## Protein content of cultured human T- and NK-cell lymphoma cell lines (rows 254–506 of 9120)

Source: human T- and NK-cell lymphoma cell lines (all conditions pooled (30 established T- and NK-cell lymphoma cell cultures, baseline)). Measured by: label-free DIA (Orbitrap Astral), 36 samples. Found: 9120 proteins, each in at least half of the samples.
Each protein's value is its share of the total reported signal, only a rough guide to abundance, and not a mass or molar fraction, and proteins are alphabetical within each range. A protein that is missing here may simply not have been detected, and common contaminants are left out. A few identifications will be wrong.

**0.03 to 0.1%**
- AARS1, Alanine--tRNA ligase, cytoplasmic
- ACAA2, 3-ketoacyl-CoA thiolase, mitochondrial
- ACADM, Medium-chain specific acyl-CoA dehydrogenase, mitochondrial
- ACAT1, Acetyl-CoA acetyltransferase, mitochondrial
- ACAT2, Acetyl-CoA acetyltransferase, cytosolic
- ACLY, ATP-citrate synthase
- ACO2, Aconitate hydratase, mitochondrial
- ACP1, Low molecular weight phosphotyrosine protein phosphatase
- ACTN1, Alpha-actinin-1
- ACTR2, Actin-related protein 2
- ACTR3, Actin-related protein 3
- ADSS2, Adenylosuccinate synthetase isozyme 2
- AIP, AH receptor-interacting protein
- ALYREF, THO complex subunit 4
- ANXA5, Annexin A5
- ANXA6, Annexin A6
- APEX1, DNA repair nuclease/redox regulator APEX1
- APRT, Adenine phosphoribosyltransferase
- ARCN1, Coatomer subunit delta
- ARF4, ADP-ribosylation factor 4
- ARPC1B, Actin-related protein 2/3 complex subunit 1B
- ARPC2, Actin-related protein 2/3 complex subunit 2
- ARPC4, Actin-related protein 2/3 complex subunit 4
- ARPC5, Actin-related protein 2/3 complex subunit 5
- ASXL1, Polycomb group protein ASXL1
- ATP5F1A, ATP synthase F(1) complex subunit alpha, mitochondrial
- ATP5F1B, ATP synthase F(1) complex subunit beta, mitochondrial
- BANF1, Barrier-to-autointegration factor
- BOLA2, BolA-like protein 2
- BTF3, Transcription factor BTF3
- CAD, Multifunctional protein CAD
- CAND1, Cullin-associated NEDD8-dissociated protein 1
- CANX, Calnexin
- CAPRIN1, Caprin-1
- CAPZB, F-actin-capping protein subunit beta
- CBX3, Chromobox protein homolog 3
- CLTA, Clathrin light chain A
- CLTCL1, Clathrin heavy chain 2
- CNDP2, Cytosolic non-specific dipeptidase
- COPA, Coatomer subunit alpha
- COPZ1, Coatomer subunit zeta-1
- CRIP1, Cysteine-rich protein 1
- CS, Citrate synthase, mitochondrial
- CSDE1, Cold shock domain-containing protein E1
- CYCS, Cytochrome c
- DDB1, DNA damage-binding protein 1
- DDX1, ATP-dependent RNA helicase DDX1
- DDX17, Probable ATP-dependent RNA helicase DDX17
- DDX3X, ATP-dependent RNA helicase DDX3X
- DDX46, Probable ATP-dependent RNA helicase DDX46
- DLD, Dihydrolipoyl dehydrogenase, mitochondrial
- DNAJA1, DnaJ homolog subfamily A member 1
- EIF1, Eukaryotic translation initiation factor 1
- EIF2S1, Eukaryotic translation initiation factor 2 subunit 1
- EIF2S2, Eukaryotic translation initiation factor 2 subunit 2
- EIF2S3, Eukaryotic translation initiation factor 2 subunit 3
- EIF3A, Eukaryotic translation initiation factor 3 subunit A
- EIF3B, Eukaryotic translation initiation factor 3 subunit B
- EIF3D, Eukaryotic translation initiation factor 3 subunit D
- EIF3E, Eukaryotic translation initiation factor 3 subunit E
- EIF3F, Eukaryotic translation initiation factor 3 subunit F
- EIF3G, Eukaryotic translation initiation factor 3 subunit G
- EIF3I, Eukaryotic translation initiation factor 3 subunit I
- EIF3J, Eukaryotic translation initiation factor 3 subunit J
- EIF3K, Eukaryotic translation initiation factor 3 subunit K
- EIF4G1, Eukaryotic translation initiation factor 4 gamma 1
- EIF4G2, Eukaryotic translation initiation factor 4 gamma 2
- EIF5, Eukaryotic translation initiation factor 5
- EPRS1, Bifunctional glutamate/proline--tRNA ligase
- ERP29, Endoplasmic reticulum resident protein 29
- ERP44, Endoplasmic reticulum resident protein 44
- ETF1, Eukaryotic peptide chain release factor subunit 1
- ETFA, Electron transfer flavoprotein subunit alpha, mitochondrial
- ETFB, Electron transfer flavoprotein subunit beta
- EWSR1, RNA-binding protein EWS
- FARSB, Phenylalanine--tRNA ligase beta subunit
- FDPS, Farnesyl pyrophosphate synthase
- FH, Fumarate hydratase, mitochondrial
- FKBP1A, Peptidyl-prolyl cis-trans isomerase FKBP1A
- FKBP3, Peptidyl-prolyl cis-trans isomerase FKBP3
- FKBP4, Peptidyl-prolyl cis-trans isomerase FKBP4
- FLNB, Filamin-B
- FUBP1, Far upstream element-binding protein 1
- G3BP1, Ras GTPase-activating protein-binding protein 1
- G3BP2, Ras GTPase-activating protein-binding protein 2
- GANAB, Neutral alpha-glucosidase AB
- GART, Trifunctional purine biosynthetic protein adenosine-3
- GATB, Glutamyl-tRNA(Gln) amidotransferase subunit B, mitochondrial
- GDI2, Rab GDP dissociation inhibitor beta
- GET3, ATPase GET3
- GLO1, Lactoylglutathione lyase
- GLS, Glutaminase kidney isoform, mitochondrial
- GLUD1, Glutamate dehydrogenase 1, mitochondrial
- GMPS, GMP synthase [glutamine-hydrolyzing]
- GNAI2, Guanine nucleotide-binding protein G(i) subunit alpha-2
- GRPEL1, GrpE protein homolog 1, mitochondrial
- GTF2I, General transcription factor II-I
- HADH, Hydroxyacyl-coenzyme A dehydrogenase, mitochondrial
- HDGF, Hepatoma-derived growth factor
- HNRNPA0, Heterogeneous nuclear ribonucleoprotein A0
- HNRNPA3, Heterogeneous nuclear ribonucleoprotein A3
- HNRNPC, Heterogeneous nuclear ribonucleoproteins C1/C2
- HNRNPF, Heterogeneous nuclear ribonucleoprotein F
- HNRNPM, Heterogeneous nuclear ribonucleoprotein M
- HNRNPR, Heterogeneous nuclear ribonucleoprotein R
- HSD17B10, 3-hydroxyacyl-CoA dehydrogenase type-2
- IDH3A, Isocitrate dehydrogenase [NAD] subunit alpha, mitochondrial
- ILF2, Interleukin enhancer-binding factor 2
- ILF3, Interleukin enhancer-binding factor 3
- IPO5, Importin-5
- JPT1, Jupiter microtubule associated homolog 1
- KARS1, Lysine--tRNA ligase
- KHSRP, Far upstream element-binding protein 2
- KPNA2, Importin subunit alpha-1
- KPNB1, Importin subunit beta-1
- LASP1, LIM and SH3 domain protein 1
- MAGOHB, Protein mago nashi homolog 2
- MANF, Mesencephalic astrocyte-derived neurotrophic factor
- MAPRE1, Microtubule-associated protein RP/EB family member 1
- MARS1, Methionine--tRNA ligase, cytoplasmic
- MAT2A, S-adenosylmethionine synthase isoform type-2
- MCM4, DNA replication licensing factor MCM4
- MCM5, DNA replication licensing factor MCM5
- MCM6, DNA replication licensing factor MCM6
- MCM7, DNA replication licensing factor MCM7
- MSN, Moesin
- MTHFD2, Bifunctional methylenetetrahydrofolate dehydrogenase/cyclohydrolase, mitochondrial
- MTPN, Myotrophin
- MYH10, Myosin-10
- MYH9, Myosin-9
- MYL12B/MYL12A, Myosin regulatory light chain 12B
- MYL6, Myosin light polypeptide 6
- MYL6B, Myosin light chain 6B
- NAA15, N-alpha-acetyltransferase 15, NatA auxiliary subunit
- NAMPT, Nicotinamide phosphoribosyltransferase
- NAPA, Alpha-soluble NSF attachment protein
- NARS1, Asparagine--tRNA ligase, cytoplasmic
- NHERF1, Na(+)/H(+) exchange regulatory cofactor NHE-RF1
- NONO, Non-POU domain-containing octamer-binding protein
- NPEPPS, Puromycin-sensitive aminopeptidase
- NUDT21, Cleavage and polyadenylation specificity factor subunit 5
- PABPC4, Polyadenylate-binding protein 4
- PAFAH1B3, Platelet-activating factor acetylhydrolase IB subunit alpha1
- PARP1, Poly [ADP-ribose] polymerase 1
- PDCD6IP, Programmed cell death 6-interacting protein
- PNP, Purine nucleoside phosphorylase
- PPP1CA, Serine/threonine-protein phosphatase PP1-alpha catalytic subunit
- PPP1R21, Protein phosphatase 1 regulatory subunit 21
- PRDX2, Peroxiredoxin-2
- PRDX4, Peroxiredoxin-4
- PRDX5, Peroxiredoxin-5, mitochondrial
- PRKAR1A, cAMP-dependent protein kinase type I-alpha regulatory subunit
- PRKCSH, Glucosidase 2 subunit beta
- PRMT1, Protein arginine N-methyltransferase 1
- PRMT5, Protein arginine N-methyltransferase 5
- PRPF19, Pre-mRNA-processing factor 19
- PRPS2, Ribose-phosphate pyrophosphokinase 2
- PSAT1, Phosphoserine aminotransferase
- PSMA2, Proteasome subunit alpha type-2
- PSMA4, Proteasome subunit alpha type-4
- PSMA5, Proteasome subunit alpha type-5
- PSMA6, Proteasome subunit alpha type-6
- PSMA7, Proteasome subunit alpha type-7
- PSMB1, Proteasome subunit beta type-1
- PSMC1, 26S proteasome regulatory subunit 4
- PSMC3, 26S proteasome regulatory subunit 6A
- PSMC4, 26S proteasome regulatory subunit 6B
- PSMC5, 26S proteasome regulatory subunit 8
- PSMC6, 26S proteasome regulatory subunit 10B
- PSMD13, 26S proteasome non-ATPase regulatory subunit 13
- PSMD2, 26S proteasome non-ATPase regulatory subunit 2
- PSMD7, 26S proteasome non-ATPase regulatory subunit 7
- PSMD8, 26S proteasome non-ATPase regulatory subunit 8
- PSME3, Proteasome activator complex subunit 3
- PTBP1, Polypyrimidine tract-binding protein 1
- RAB11B, Ras-related protein Rab-11B
- RAB1B, Ras-related protein Rab-1B
- RAD23A, UV excision repair protein RAD23 homolog A
- RAD23B, UV excision repair protein RAD23 homolog B
- RANGAP1, Ran GTPase-activating protein 1
- RARS1, Arginine--tRNA ligase, cytoplasmic
- RBBP4, Histone-binding protein RBBP4
- RBBP7, Histone-binding protein RBBP7
- RCC2, Protein RCC2
- RNH1, Ribonuclease inhibitor
- RPL21, Large ribosomal subunit protein eL21
- RPL22, Large ribosomal subunit protein eL22
- RPL29, Large ribosomal subunit protein eL29
- RPL32, Large ribosomal subunit protein eL32
- RPL35A, Large ribosomal subunit protein eL33
- RPL36, Large ribosomal subunit protein eL36
- RPL37A, Large ribosomal subunit protein eL43
- RPS15, Small ribosomal subunit protein uS19
- RPS15A, Small ribosomal subunit protein uS8
- RPS17, Small ribosomal subunit protein eS17
- RPS26, Small ribosomal subunit protein eS26
- RPS27, Small ribosomal subunit protein eS27
- RPS27L, Ribosomal protein eS27-like
- RTCB, RNA-splicing ligase RtcB homolog
- RUVBL1, RuvB-like 1
- S100A4, Protein S100-A4
- SAR1B, Small COPII coat GTPase SAR1B
- SARS1, Serine--tRNA ligase, cytoplasmic
- SEPTIN11, Septin-11
- SEPTIN7, Septin-7
- SEPTIN9, Septin-9
- SF3B1, Splicing factor 3B subunit 1
- SF3B2, Splicing factor 3B subunit 2
- SF3B3, Splicing factor 3B subunit 3
- SH3BGRL3, SH3 domain-binding glutamic acid-rich-like protein 3
- SKP1, S-phase kinase-associated protein 1
- SLC16A3, Monocarboxylate transporter 4
- SLIRP, SRA stem-loop-interacting RNA-binding protein, mitochondrial
- SND1, Staphylococcal nuclease domain-containing protein 1
- SNRNP70, U1 small nuclear ribonucleoprotein 70 kDa
- SNRPA, U1 small nuclear ribonucleoprotein A
- SNRPA1, U2 small nuclear ribonucleoprotein A'
- SNRPD2, Small nuclear ribonucleoprotein Sm D2
- SRM, Spermidine synthase
- SRRM2, Serine/arginine repetitive matrix protein 2
- SRRT, Serrate RNA effector molecule homolog
- SRSF2, Serine/arginine-rich splicing factor 2
- SRSF6, Serine/arginine-rich splicing factor 6
- SRSF7, Serine/arginine-rich splicing factor 7
- STRAP, Serine-threonine kinase receptor-associated protein
- SUB1, Activated RNA polymerase II transcriptional coactivator p15
- SUGT1, Protein SGT1 homolog
- TALDO1, Transaldolase
- TARS1, Threonine--tRNA ligase 1, cytoplasmic
- TBCB, Tubulin-folding cofactor B
- TKT, Transketolase
- TPM3, Tropomyosin alpha-3 chain
- TRIM28, Transcription intermediary factor 1-beta
- TUBA1C, Tubulin alpha-1C chain
- TUBA4A, Tubulin alpha-4A chain
- TXNDC12, Thioredoxin domain-containing protein 12
- TXNDC17, Thioredoxin domain-containing protein 17
- TXNL1, Thioredoxin-like protein 1
- U2AF2, Splicing factor U2AF 65 kDa subunit
- U2SURP, U2 snRNP-associated SURP motif-containing protein
- UBA2, SUMO-activating enzyme subunit 2
- UBE2D2, Ubiquitin-conjugating enzyme E2 D2
- UBE2L3, Ubiquitin-conjugating enzyme E2 L3
- UBE2M, NEDD8-conjugating enzyme Ubc12
- UBE2V1, Ubiquitin-conjugating enzyme E2 variant 1
- UBE3A, Ubiquitin-protein ligase E3A
- UGP2, UTP--glucose-1-phosphate uridylyltransferase
- VARS1, Valine--tRNA ligase
- VBP1, Prefoldin subunit 3
- YARS1, Tyrosine--tRNA ligase, cytoplasmic
- YBX3, Y-box-binding protein 3
- YWHAH, 14-3-3 protein eta
- ZNF207, BUB3-interacting and GLEBS motif-containing protein ZNF207